Title: GC-MS metabolite profile of mouse Nf1/p53-deleted MPNST cell lines

Malignant peripheral nerve sheath tumors were induced in wild-type 129 Sv/Jae mice by injecting the sciatic nerve with an adenovirus that carries Cas9 and guide RNAs against Nf1 and Trp53. Cell lines were derived from the tumors and passaged at least 20 times in serum-containing DMEM, so that only tumor cells remained. Polar metabolites and fatty acids were then extracted and measured by targeted GC-MS.

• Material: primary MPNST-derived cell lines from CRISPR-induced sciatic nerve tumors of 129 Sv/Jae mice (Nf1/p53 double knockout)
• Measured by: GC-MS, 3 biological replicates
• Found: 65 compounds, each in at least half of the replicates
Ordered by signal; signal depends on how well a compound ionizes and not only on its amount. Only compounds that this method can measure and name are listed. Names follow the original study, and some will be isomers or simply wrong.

Glycine; Glutamic acid; Lactic acid; Alanine; myo-Inositol; Proline; Serine; Threonine; Leucine; Valine; Isoleucine; Phosphoenolpyruvic acid; Glutamine; Aspartic acid; Glucose; Cholesterol; beta-Alanine; Phenylalanine; Urea; Palmitic acid; Methionine; Lysine.
N-Acetyltyrosine; Tryptophan; Stearic acid; Oleic acid; Pyruvic acid; Succinic acid; Cysteine; Tyrosine; Fructose; Histidine; Fumaric acid; Malic acid; 2-Oxoglutaric acid; 3-Hydroxyisovaleric acid; Myristic acid; Asparagine; Lauric acid; Adenine; 4-Methyl-2-oxovaleric acid; 2-Oxoadipic acid; 2-Hydroxyglutaric acid; Isocitric acid.
Aminoadipic acid; Fructose 6-phosphate; O-Phosphoserine; Dihydroxyacetone phosphate; 3-Methyl-2-oxovaleric acid; Glyceric acid; 3-Hydroxybutyric acid; Homocysteine; Heptadecanoic acid; Pterin; Ribose; Glycerol; Sphingosine; N-Acetylglutamic acid; Hypoxanthine; Thymine; 3-Methyl-2-oxobutanoic acid; Sedoheptulose 7-phosphate; Adenosine; Aconitic acid; FA 18:3.

Small amino acids lead the list, with glycine, glutamate and alanine near the top alongside lactate, which is typical of glycolytic cultured cells. myo-Inositol, an abundant cellular osmolyte, also ranks high. Some of the low-ranking fatty acids and sterols may partly come from the serum in the culture medium.